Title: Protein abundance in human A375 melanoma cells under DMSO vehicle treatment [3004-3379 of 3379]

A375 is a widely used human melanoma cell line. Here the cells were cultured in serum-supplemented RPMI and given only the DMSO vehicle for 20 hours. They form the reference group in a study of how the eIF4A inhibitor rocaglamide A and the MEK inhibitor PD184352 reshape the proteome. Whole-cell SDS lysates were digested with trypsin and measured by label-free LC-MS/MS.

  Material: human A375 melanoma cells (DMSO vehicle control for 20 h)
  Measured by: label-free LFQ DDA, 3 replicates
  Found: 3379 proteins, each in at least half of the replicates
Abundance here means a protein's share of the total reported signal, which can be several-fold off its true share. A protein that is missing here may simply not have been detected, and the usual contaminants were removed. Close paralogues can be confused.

  RBM6, RNA-binding protein 6 [6.8 ppm]
  PPP4R1, Serine/threonine-protein phosphatase 4 regulatory subunit 1 [6.8 ppm]
  SLC25A20, Mitochondrial carnitine/acylcarnitine carrier protein [6.8 ppm]
  GAA, Lysosomal alpha-glucosidase [6.8 ppm]
  ERLEC1, Endoplasmic reticulum lectin 1 [6.8 ppm]
  NUDT19, Acyl-coenzyme A diphosphatase NUDT19 [6.8 ppm]
  MRPL27, Large ribosomal subunit protein bL27m [6.8 ppm]
  TOE1, Target of EGR1 protein 1 [6.7 ppm]
  TERF2, Telomeric repeat-binding factor 2 [6.7 ppm]
  MTIF2, Translation initiation factor IF-2, mitochondrial [6.7 ppm]
  MRPS15, Small ribosomal subunit protein uS15m [6.7 ppm]
  COG7, Conserved oligomeric Golgi complex subunit 7 [6.7 ppm]
  ZNF787, Zinc finger protein 787 [6.6 ppm]
  NCBP3, Nuclear cap-binding protein subunit 3 [6.6 ppm]
  CENPB, Major centromere autoantigen B [6.6 ppm]
  LPGAT1, Acyl-CoA:lysophosphatidylglycerol acyltransferase 1 [6.6 ppm]
  SPANXB1, Sperm protein associated with the nucleus on the X chromosome B1 [6.6 ppm]
  GPATCH8, G patch domain-containing protein 8 [6.6 ppm]
  MPG, DNA-3-methyladenine glycosylase [6.6 ppm]
  SAAL1, Protein SAAL1 [6.5 ppm]
  RAP1GDS1, Rap1 GTPase-GDP dissociation stimulator 1 [6.5 ppm]
  SYNJ2BP, Synaptojanin-2-binding protein [6.5 ppm]
  MIB2, E3 ubiquitin-protein ligase MIB2 [6.5 ppm]
  MLH1, DNA mismatch repair protein Mlh1 [6.5 ppm]
  MIER1, Mesoderm induction early response protein 1 [6.5 ppm]
  PRKCA, Protein kinase C alpha type [6.5 ppm]
  DYNLRB1/DYNLRB2, Dynein light chain roadblock-type 1 [6.5 ppm]
  RABEP1, Rab GTPase-binding effector protein 1 [6.5 ppm]
  LSM14B, Protein LSM14 homolog B [6.5 ppm]
  ERI1, 3'-5' exoribonuclease 1 [6.4 ppm]
  MYO6, Unconventional myosin-VI [6.4 ppm]
  ROCK1, Rho-associated protein kinase 1 [6.4 ppm]
  NSMCE1, Non-structural maintenance of chromosomes element 1 homolog [6.4 ppm]
  TASOR, Protein TASOR [6.4 ppm]
  TSEN15, tRNA-splicing endonuclease subunit Sen15 [6.4 ppm]
  DCTN4, Dynactin subunit 4 [6.4 ppm]
  MOCS2, Molybdopterin synthase catalytic subunit [6.4 ppm]
  MMGT1, ER membrane protein complex subunit 5 [6.4 ppm]
  FSD1, Fibronectin type III and SPRY domain-containing protein 1 [6.3 ppm]
  IDI1, Isopentenyl-diphosphate Delta-isomerase 1 [6.3 ppm]
  STIM2, Stromal interaction molecule 2 [6.3 ppm]
  YES1, Tyrosine-protein kinase Yes [6.3 ppm]
  SRBD1, S1 RNA-binding domain-containing protein 1 [6.3 ppm]
  YIPF4, Protein YIPF4 [6.3 ppm]
  USP24, Ubiquitin carboxyl-terminal hydrolase 24 [6.3 ppm]
  GMFB, Glia maturation factor beta [6.3 ppm]
  PDCD2L, Programmed cell death protein 2-like [6.3 ppm]
  SLC2A3/SLC2A14, Solute carrier family 2, facilitated glucose transporter member 3 [6.3 ppm]
  MT2A/MT1M/MT1X/…, Metallothionein-2 [6.3 ppm]
  TRIM33, E3 ubiquitin-protein ligase TRIM33 [6.3 ppm]
  SAMD9, Sterile alpha motif domain-containing protein 9 [6.3 ppm]
  CNOT3, CCR4-NOT transcription complex subunit 3 [6.2 ppm]
  FKBP15, FK506-binding protein 15 [6.2 ppm]
  ZC3H13, Zinc finger CCCH domain-containing protein 13 [6.2 ppm]
  ELP2, Elongator complex protein 2 [6.2 ppm]
  DNM1, Dynamin-1 [6.2 ppm]
  GPN1, GPN-loop GTPase 1 [6.1 ppm]
  ADGRV1, Adhesion G-protein coupled receptor V1 [6.1 ppm]
  PPP4R3B, Serine/threonine-protein phosphatase 4 regulatory subunit 3B [6 ppm]
  DHX16, Pre-mRNA-splicing factor ATP-dependent RNA helicase DHX16 [6 ppm]
  KMT2A, Histone-lysine N-methyltransferase 2A [6 ppm]
  MPZL1, Myelin protein zero-like protein 1 [6 ppm]
  CTDSPL2, CTD small phosphatase-like protein 2 [6 ppm]
  MRPL2, Large ribosomal subunit protein uL2m [6 ppm]
  TOLLIP, Toll-interacting protein [6 ppm]
  DCXR, L-xylulose reductase [6 ppm]
  PHF23, PHD finger protein 23 [5.9 ppm]
  ARAF, Serine/threonine-protein kinase A-Raf [5.9 ppm]
  RIC8A, Chaperone Ric-8A [5.9 ppm]
  PPP3R1, Calcineurin subunit B type 1 [5.9 ppm]
  METTL1, tRNA (guanine-N(7)-)-methyltransferase [5.9 ppm]
  FAR1, Fatty acyl-CoA reductase 1 [5.9 ppm]
  EXOC8, Exocyst complex component 8 [5.9 ppm]
  RAB3GAP1, Rab3 GTPase-activating protein catalytic subunit [5.9 ppm]
  PTPRF, Receptor-type tyrosine-protein phosphatase F [5.8 ppm]
  GABARAP/GABARAPL1, Gamma-aminobutyric acid receptor-associated protein [5.8 ppm]
  BNIP1, Vesicle transport protein SEC20 [5.8 ppm]
  KIF14, Kinesin-like protein KIF14 [5.8 ppm]
  PPIE, Peptidyl-prolyl cis-trans isomerase E [5.8 ppm]
  POLA2, DNA polymerase alpha subunit B [5.8 ppm]
  FAM114A2, Protein FAM114A2 [5.7 ppm]
  UCK2, Uridine-cytidine kinase 2 [5.7 ppm]
  ENG, Endoglin [5.7 ppm]
  FN1, Fibronectin [5.7 ppm]
  RASAL2, Ras GTPase-activating protein nGAP [5.7 ppm]
  EHMT1, Histone-lysine N-methyltransferase EHMT1 [5.7 ppm]
  UBXN6, UBX domain-containing protein 6 [5.7 ppm]
  CUTC, Copper homeostasis protein cutC homolog [5.7 ppm]
  IRGQ, Immunity-related GTPase family Q protein [5.6 ppm]
  ALDH3B1/ALDH3B2, Aldehyde dehydrogenase family 3 member B1 [5.6 ppm]
  PEX16, Peroxisomal membrane protein PEX16 [5.6 ppm]
  SLC25A10, Mitochondrial dicarboxylate carrier [5.6 ppm]
  COMMD2, COMM domain-containing protein 2 [5.6 ppm]
  AKAP1, A-kinase anchor protein 1, mitochondrial [5.5 ppm]
  PNKP, Bifunctional polynucleotide phosphatase/kinase [5.5 ppm]
  EMC4, ER membrane protein complex subunit 4 [5.5 ppm]
  MRPL55, Large ribosomal subunit protein mL55 [5.5 ppm]
  COA7, Cytochrome c oxidase assembly factor 7 [5.5 ppm]
  UBE2H, Ubiquitin-conjugating enzyme E2 H [5.5 ppm]
  DNAJA4, DnaJ homolog subfamily A member 4 [5.5 ppm]
  INTS12, Integrator complex subunit 12 [5.4 ppm]
  MARK2, Serine/threonine-protein kinase MARK2 [5.4 ppm]
  UBE2Q1, Ubiquitin-conjugating enzyme E2 Q1 [5.4 ppm]
  AGO2, Protein argonaute-2 [5.4 ppm]
  RAB22A, Ras-related protein Rab-22A [5.4 ppm]
  APOL2, Apolipoprotein L2 [5.4 ppm]
  NFYA, Nuclear transcription factor Y subunit alpha [5.4 ppm]
  AACS, Acetoacetyl-CoA synthetase [5.4 ppm]
  WASHC2A/WASHC2C, WASH complex subunit 2A [5.3 ppm]
  ATE1, Arginyl-tRNA--protein transferase 1 [5.3 ppm]
  DOHH, Deoxyhypusine hydroxylase [5.3 ppm]
  CDK4, Cyclin-dependent kinase 4 [5.3 ppm]
  CXXC1, CXXC-type zinc finger protein 1 [5.3 ppm]
  DYNC1LI2, Cytoplasmic dynein 1 light intermediate chain 2 [5.3 ppm]
  DCK, Deoxycytidine kinase [5.3 ppm]
  TRAPPC3, Trafficking protein particle complex subunit 3 [5.2 ppm]
  PHLDA2, Pleckstrin homology-like domain family A member 2 [5.2 ppm]
  COMMD3, COMM domain-containing protein 3 [5.2 ppm]
  KATNB1, Katanin p80 WD40 repeat-containing subunit B1 [5.2 ppm]
  TOM1L2, TOM1-like protein 2 [5.2 ppm]
  NCBP2, Nuclear cap-binding protein subunit 2 [5.1 ppm]
  GMEB2/GMEB1, Glucocorticoid modulatory element-binding protein 2 [5.1 ppm]
  AARS2, Alanine--tRNA ligase, mitochondrial [5.1 ppm]
  ANO6, Anoctamin-6 [5.1 ppm]
  TMEM201, Transmembrane protein 201 [5.1 ppm]
  RPP25, Ribonuclease P protein subunit p25 [5.1 ppm]
  NDUFA2, NADH dehydrogenase [ubiquinone] 1 alpha subcomplex subunit 2 [5.1 ppm]
  MARCHF5, E3 ubiquitin-protein ligase MARCHF5 [5 ppm]
  C1orf174, UPF0688 protein C1orf174 [5 ppm]
  MYO19, Unconventional myosin-XIX [5 ppm]
  CLASP2, CLIP-associating protein 2 [5 ppm]
  RUFY1, RUN and FYVE domain-containing protein 1 [5 ppm]
  CDC123, Translation initiation factor eIF2 assembly protein [5 ppm]
  SP3, Transcription factor Sp3 [4.9 ppm]
  ANAPC7, Anaphase-promoting complex subunit 7 [4.9 ppm]
  MT-ND4, NADH-ubiquinone oxidoreductase chain 4 [4.9 ppm]
  NCOR1, Nuclear receptor corepressor 1 [4.9 ppm]
  PAK4, Serine/threonine-protein kinase PAK 4 [4.9 ppm]
  ACSL1, Long-chain-fatty-acid--CoA ligase 1 [4.9 ppm]
  MRC2, C-type mannose receptor 2 [4.9 ppm]
  KAT7, Histone acetyltransferase KAT7 [4.9 ppm]
  ATOX1, Copper transport protein ATOX1 [4.9 ppm]
  AKT3, RAC-gamma serine/threonine-protein kinase [4.9 ppm]
  NRF1, Nuclear respiratory factor 1 [4.8 ppm]
  PSMD9, 26S proteasome non-ATPase regulatory subunit 9 [4.8 ppm]
  DIP2B, Disco-interacting protein 2 homolog B [4.8 ppm]
  SMG9, Nonsense-mediated mRNA decay factor SMG9 [4.8 ppm]
  NSMCE3, Non-structural maintenance of chromosomes element 3 homolog [4.8 ppm]
  CHAF1A, Chromatin assembly factor 1 subunit A [4.8 ppm]
  MRPS33, Small ribosomal subunit protein mS33 [4.8 ppm]
  STRN4, Striatin-4 [4.7 ppm]
  RXRB, Retinoic acid receptor RXR-beta [4.7 ppm]
  FLAD1, FAD synthase [4.7 ppm]
  CCNH, Cyclin-H [4.7 ppm]
  DNAJC25, DnaJ homolog subfamily C member 25 [4.7 ppm]
  CAMK2G, Calcium/calmodulin-dependent protein kinase type II subunit gamma [4.7 ppm]
  WFS1, Wolframin [4.7 ppm]
  USP19, Ubiquitin carboxyl-terminal hydrolase 19 [4.7 ppm]
  AAGAB, Alpha- and gamma-adaptin-binding protein p34 [4.7 ppm]
  LSM1, U6 snRNA-associated Sm-like protein LSm1 [4.6 ppm]
  ALKBH5, RNA demethylase ALKBH5 [4.6 ppm]
  ADAM10, Disintegrin and metalloproteinase domain-containing protein 10 [4.6 ppm]
  FAM241A, Uncharacterized protein FAM241A [4.6 ppm]
  APOBEC3G, DNA dC->dU-editing enzyme APOBEC-3G [4.6 ppm]
  B3GAT3, Galactosylgalactosylxylosylprotein 3-beta-glucuronosyltransferase 3 [4.6 ppm]
  ZNF318, Zinc finger protein 318 [4.6 ppm]
  CCDC9B, Coiled-coil domain-containing protein 9B [4.6 ppm]
  CTPS2, CTP synthase 2 [4.6 ppm]
  SLC16A7, Monocarboxylate transporter 2 [4.5 ppm]
  DAXX, Death domain-associated protein 6 [4.5 ppm]
  NDE1, Nuclear distribution protein nudE homolog 1 [4.5 ppm]
  ELMO2, Engulfment and cell motility protein 2 [4.5 ppm]
  ACSF3, Malonate--CoA ligase ACSF3, mitochondrial [4.5 ppm]
  NSD3, Histone-lysine N-methyltransferase NSD3 [4.5 ppm]
  SH3PXD2A, SH3 and PX domain-containing protein 2A [4.5 ppm]
  DOCK5, Dedicator of cytokinesis protein 5 [4.5 ppm]
  RICTOR, Rapamycin-insensitive companion of mTOR [4.5 ppm]
  RB1, Retinoblastoma-associated protein [4.5 ppm]
  CC2D1B, Coiled-coil and C2 domain-containing protein 1B [4.4 ppm]
  MRM3, rRNA methyltransferase 3, mitochondrial [4.4 ppm]
  LPP, Lipoma-preferred partner [4.4 ppm]
  UQCRB, Cytochrome b-c1 complex subunit 7 [4.4 ppm]
  MGST3, Glutathione S-transferase 3, mitochondrial [4.4 ppm]
  BUD13, BUD13 homolog [4.4 ppm]
  POLR3D, DNA-directed RNA polymerase III subunit RPC4 [4.3 ppm]
  NOSIP, Nitric oxide synthase-interacting protein [4.3 ppm]
  MED4, Mediator of RNA polymerase II transcription subunit 4 [4.3 ppm]
  PRCC, Proline-rich protein PRCC [4.3 ppm]
  TNIP1, TNFAIP3-interacting protein 1 [4.3 ppm]
  C8orf82, UPF0598 protein C8orf82 [4.3 ppm]
  TFCP2, Alpha-globin transcription factor CP2 [4.2 ppm]
  ATP6V0A1, V-type proton ATPase 116 kDa subunit a 1 [4.2 ppm]
  VRK2, Serine/threonine-protein kinase VRK2 [4.2 ppm]
  ZEB1, Zinc finger E-box-binding homeobox 1 [4.2 ppm]
  FASTKD5, FAST kinase domain-containing protein 5, mitochondrial [4.2 ppm]
  CTTNBP2NL, CTTNBP2 N-terminal-like protein [4.2 ppm]
  FTSJ1, tRNA (cytidine(32)/guanosine(34)-2'-O)-methyltransferase [4.2 ppm]
  CHML, Rab proteins geranylgeranyltransferase component A 2 [4.2 ppm]
  CPT1A, Carnitine O-palmitoyltransferase 1, liver isoform [4.1 ppm]
  NDC80, Kinetochore protein NDC80 homolog [4.1 ppm]
  RBMXL1, RNA binding motif protein, X-linked-like-1 [4.1 ppm]
  STX18, Syntaxin-18 [4.1 ppm]
  CCDC50, Coiled-coil domain-containing protein 50 [4.1 ppm]
  ORC3, Origin recognition complex subunit 3 [4.1 ppm]
  CUX1, Homeobox protein cut-like 1 [4 ppm]
  HDHD2, Haloacid dehalogenase-like hydrolase domain-containing protein 2 [4 ppm]
  STK4, Serine/threonine-protein kinase 4 [4 ppm]
  COG5, Conserved oligomeric Golgi complex subunit 5 [4 ppm]
  GNPAT, Dihydroxyacetone phosphate acyltransferase [4 ppm]
  NFXL1, NF-X1-type zinc finger protein NFXL1 [4 ppm]
  PPP6R1, Serine/threonine-protein phosphatase 6 regulatory subunit 1 [4 ppm]
  USP36, Ubiquitin carboxyl-terminal hydrolase 36 [4 ppm]
  TMEM38B, Trimeric intracellular cation channel type B [4 ppm]
  SPC24, Kinetochore protein Spc24 [3.9 ppm]
  CCDC97, Coiled-coil domain-containing protein 97 [3.9 ppm]
  TAF6, Transcription initiation factor TFIID subunit 6 [3.9 ppm]
  FYCO1, FYVE and coiled-coil domain-containing protein 1 [3.9 ppm]
  HELLS, Lymphoid-specific helicase [3.9 ppm]
  STX16, Syntaxin-16 [3.9 ppm]
  KIAA2013, Uncharacterized protein KIAA2013 [3.9 ppm]
  PHF14, PHD finger protein 14 [3.9 ppm]
  KDM3B, Lysine-specific demethylase 3B [3.8 ppm]
  CASP7, Caspase-7 [3.8 ppm]
  NEGR1, Neuronal growth regulator 1 [3.8 ppm]
  CD2AP, CD2-associated protein [3.7 ppm]
  ZNF106, Zinc finger protein 106 [3.7 ppm]
  TSEN34, tRNA-splicing endonuclease subunit Sen34 [3.7 ppm]
  RBBP6, E3 ubiquitin-protein ligase RBBP6 [3.7 ppm]
  RABL6, Rab-like protein 6 [3.7 ppm]
  TACC2, Transforming acidic coiled-coil-containing protein 2 [3.7 ppm]
  CDC16, Cell division cycle protein 16 homolog [3.7 ppm]
  VPS35L, VPS35 endosomal protein-sorting factor-like [3.7 ppm]
  CNOT10, CCR4-NOT transcription complex subunit 10 [3.7 ppm]
  SNX4, Sorting nexin-4 [3.7 ppm]
  OSGEP, tRNA N6-adenosine threonylcarbamoyltransferase [3.7 ppm]
  KIF11, Kinesin-like protein KIF11 [3.7 ppm]
  LPCAT1, Lysophosphatidylcholine acyltransferase 1 [3.7 ppm]
  INPP5K, Inositol polyphosphate 5-phosphatase K [3.6 ppm]
  RNF214, RING finger protein 214 [3.6 ppm]
  OSBPL3, Oxysterol-binding protein-related protein 3 [3.6 ppm]
  COG3, Conserved oligomeric Golgi complex subunit 3 [3.6 ppm]
  PSMG3, Proteasome assembly chaperone 3 [3.6 ppm]
  UBR1, E3 ubiquitin-protein ligase UBR1 [3.6 ppm]
  VPS26C, Vacuolar protein sorting-associated protein 26C [3.6 ppm]
  SMURF2, E3 ubiquitin-protein ligase SMURF2 [3.5 ppm]
  TRIM24, Transcription intermediary factor 1-alpha [3.5 ppm]
  STK26, Serine/threonine-protein kinase 26 [3.5 ppm]
  TLE4/TLE1, Transducin-like enhancer protein 4 [3.5 ppm]
  TAP1, Antigen peptide transporter 1 [3.5 ppm]
  NOTCH2, Neurogenic locus notch homolog protein 2 [3.5 ppm]
  CCDC9, Coiled-coil domain-containing protein 9 [3.5 ppm]
  CLK3, Dual specificity protein kinase CLK3 [3.5 ppm]
  ARMC8, Armadillo repeat-containing protein 8 [3.5 ppm]
  FBXL18, F-box/LRR-repeat protein 18 [3.5 ppm]
  DPCD, Protein DPCD [3.5 ppm]
  POLR2G, DNA-directed RNA polymerase II subunit RPB7 [3.5 ppm]
  P3H4, Endoplasmic reticulum protein SC65 [3.5 ppm]
  HEATR3, HEAT repeat-containing protein 3 [3.4 ppm]
  GTF2H1, General transcription factor IIH subunit 1 [3.4 ppm]
  NOL8, Nucleolar protein 8 [3.4 ppm]
  SRSF4, Serine/arginine-rich splicing factor 4 [3.4 ppm]
  TSPAN4, Tetraspanin-4 [3.3 ppm]
  TXLNG, Gamma-taxilin [3.3 ppm]
  POLR3F, DNA-directed RNA polymerase III subunit RPC6 [3.3 ppm]
  NPAT, Protein NPAT [3.3 ppm]
  COL6A1, Collagen alpha-1(VI) chain [3.3 ppm]
  KIAA1549L, UPF0606 protein KIAA1549L [3.3 ppm]
  IAH1, Isoamyl acetate-hydrolyzing esterase 1 homolog [3.3 ppm]
  PAXBP1, PAX3- and PAX7-binding protein 1 [3.2 ppm]
  PLXNB2, Plexin-B2 [3.2 ppm]
  SLC44A1, Choline transporter-like protein 1 [3.2 ppm]
  STAG2, Cohesin subunit SA-2 [3.2 ppm]
  SCAF11, Protein SCAF11 [3.2 ppm]
  YAF2, YY1-associated factor 2 [3.2 ppm]
  POLR3E, DNA-directed RNA polymerase III subunit RPC5 [3.2 ppm]
  EYA3, Protein phosphatase EYA3 [3.2 ppm]
  CNOT7, CCR4-NOT transcription complex subunit 7 [3.2 ppm]
  PDF, Peptide deformylase, mitochondrial [3.1 ppm]
  GLMN, Glomulin [3.1 ppm]
  THADA, tRNA (32-2'-O)-methyltransferase regulator THADA [3.1 ppm]
  MBD1, Methyl-CpG-binding domain protein 1 [3.1 ppm]
  SLC14A1, Urea transporter 1 [3.1 ppm]
  RHOT1, Mitochondrial Rho GTPase 1 [3.1 ppm]
  RANBP6, Ran-binding protein 6 [3.1 ppm]
  TRIO, Triple functional domain protein [3 ppm]
  CNOT9, CCR4-NOT transcription complex subunit 9 [3 ppm]
  GRK2, Beta-adrenergic receptor kinase 1 [3 ppm]
  SETD1A, Histone-lysine N-methyltransferase SETD1A [3 ppm]
  NF1, Neurofibromin [3 ppm]
  MRPS12, Small ribosomal subunit protein uS12m [2.9 ppm]
  ISG20L2, Interferon-stimulated 20 kDa exonuclease-like 2 [2.9 ppm]
  NSRP1, Nuclear speckle splicing regulatory protein 1 [2.9 ppm]
  BARGIN/SH3BP1, Bargin [2.9 ppm]
  NIPBL, Nipped-B-like protein [2.8 ppm]
  CCDC22, Coiled-coil domain-containing protein 22 [2.8 ppm]
  SEC11C, Signal peptidase complex catalytic subunit SEC11C [2.8 ppm]
  CC2D1A, Coiled-coil and C2 domain-containing protein 1A [2.8 ppm]
  PMS2, Mismatch repair endonuclease PMS2 [2.8 ppm]
  WDHD1, WD repeat and HMG-box DNA-binding protein 1 [2.8 ppm]
  MAP3K7, Mitogen-activated protein kinase kinase kinase 7 [2.7 ppm]
  MID1, E3 ubiquitin-protein ligase Midline-1 [2.7 ppm]
  RBM33, RNA-binding protein 33 [2.7 ppm]
  PKP2, Plakophilin-2 [2.7 ppm]
  NSD2, Histone-lysine N-methyltransferase NSD2 [2.7 ppm]
  SPAG5, Sperm-associated antigen 5 [2.7 ppm]
  TRAFD1, TRAF-type zinc finger domain-containing protein 1 [2.7 ppm]
  EIF4EBP1, Eukaryotic translation initiation factor 4E-binding protein 1 [2.7 ppm]
  CAMSAP2, Calmodulin-regulated spectrin-associated protein 2 [2.6 ppm]
  VPS18, Vacuolar protein sorting-associated protein 18 homolog [2.6 ppm]
  SCML2, Sex comb on midleg-like protein 2 [2.6 ppm]
  CHMP3, Charged multivesicular body protein 3 [2.6 ppm]
  POGLUT1, Protein O-glucosyltransferase 1 [2.6 ppm]
  POP4, Ribonuclease P protein subunit p29 [2.6 ppm]
  PALS1, Protein PALS1 [2.5 ppm]
  GPHN, Gephyrin [2.5 ppm]
  MEF2D, Myocyte-specific enhancer factor 2D [2.5 ppm]
  SVIL, Supervillin [2.5 ppm]
  ZNF512, Zinc finger protein 512 [2.5 ppm]
  MAPKAPK2, MAP kinase-activated protein kinase 2 [2.5 ppm]
  RAB27B/RAB27A, Ras-related protein Rab-27B [2.5 ppm]
  PHPT1, 14 kDa phosphohistidine phosphatase [2.4 ppm]
  LRRC41, Leucine-rich repeat-containing protein 41 [2.4 ppm]
  ZFYVE19, Abscission/NoCut checkpoint regulator [2.4 ppm]
  MAGED1, Melanoma-associated antigen D1 [2.4 ppm]
  TSPAN31, Tetraspanin-31 [2.3 ppm]
  MPST, 3-mercaptopyruvate sulfurtransferase [2.3 ppm]
  BICD2, Protein bicaudal D homolog 2 [2.3 ppm]
  BBX, HMG box transcription factor BBX [2.3 ppm]
  OCRL, Inositol polyphosphate 5-phosphatase OCRL [2.3 ppm]
  SYNE2, Nesprin-2 [2.3 ppm]
  SLC39A7, Zinc transporter SLC39A7 [2.2 ppm]
  GOLM2, Protein GOLM2 [2.2 ppm]
  AKT2, RAC-beta serine/threonine-protein kinase [2.2 ppm]
  CHMP7, Charged multivesicular body protein 7 [2.2 ppm]
  ORC5, Origin recognition complex subunit 5 [2.2 ppm]
  NAF1, H/ACA ribonucleoprotein complex non-core subunit NAF1 [2.1 ppm]
  REPIN1, DNA-binding protein REPIN1 [2.1 ppm]
  PTMS, Parathymosin [2.1 ppm]
  HAUS8, HAUS augmin-like complex subunit 8 [2.1 ppm]
  ARID4B, AT-rich interactive domain-containing protein 4B [2 ppm]
  ABT1, Activator of basal transcription 1 [2 ppm]
  TUBGCP6, Gamma-tubulin complex component 6 [2 ppm]
  EEF2K, Eukaryotic elongation factor 2 kinase [1.9 ppm]
  HERC2, E3 ubiquitin-protein ligase HERC2 [1.9 ppm]
  MORC2, ATPase MORC2 [1.8 ppm]
  NLGN4X/NLGN4Y/NLGN2/…, Neuroligin-4, X-linked [1.8 ppm]
  PPP1R12C, Protein phosphatase 1 regulatory subunit 12C [1.8 ppm]
  LAMA4, Laminin subunit alpha-4 [1.8 ppm]
  VAV2, Guanine nucleotide exchange factor VAV2 [1.7 ppm]
  FUNDC2, FUN14 domain-containing protein 2 [1.7 ppm]
  CMTR1, Cap-specific mRNA (nucleoside-2'-O-)-methyltransferase 1 [1.6 ppm]
  MED8, Mediator of RNA polymerase II transcription subunit 8 [1.6 ppm]
  AGPAT5, 1-acyl-sn-glycerol-3-phosphate acyltransferase epsilon [1.6 ppm]
  MED29, Mediator of RNA polymerase II transcription subunit 29 [1.5 ppm]
  SHARPIN, Sharpin [1.5 ppm]
  CABIN1, Calcineurin-binding protein cabin-1 [1.5 ppm]
  SLX4IP, Protein SLX4IP [1.4 ppm]
  MLLT1, Protein ENL [1.4 ppm]
  RBM15B, Putative RNA-binding protein 15B [1.4 ppm]
  ARHGAP29, Rho GTPase-activating protein 29 [1.4 ppm]
  CTDP1, RNA polymerase II subunit A C-terminal domain phosphatase [1.4 ppm]
  ZCCHC3, Zinc finger CCHC domain-containing protein 3 [1.3 ppm]
  MSI2, RNA-binding protein Musashi homolog 2 [1.3 ppm]
  CDK13, Cyclin-dependent kinase 13 [1.3 ppm]
  AMOTL1, Angiomotin-like protein 1 [1.2 ppm]
  AVEN, Cell death regulator Aven [1.2 ppm]
  SLC20A2, Sodium-dependent phosphate transporter 2 [1.1 ppm]
  MIGA1, Mitoguardin 1 [1.1 ppm]
  MNAT1, CDK-activating kinase assembly factor MAT1 [1.1 ppm]
  FAM76B, Protein FAM76B [1.1 ppm]
  CLMN, Calmin [1.1 ppm]
  RPUSD4, Pseudouridylate synthase RPUSD4, mitochondrial [1 ppm]
  PPP2R5E, Serine/threonine-protein phosphatase 2A 56 kDa regulatory subunit epsilon isoform [1 ppm]
  KLC4, Kinesin light chain 4 [0.99 ppm]
  RNF123, E3 ubiquitin-protein ligase RNF123 [0.88 ppm]
  RNASEH1, Ribonuclease H1 [0.85 ppm]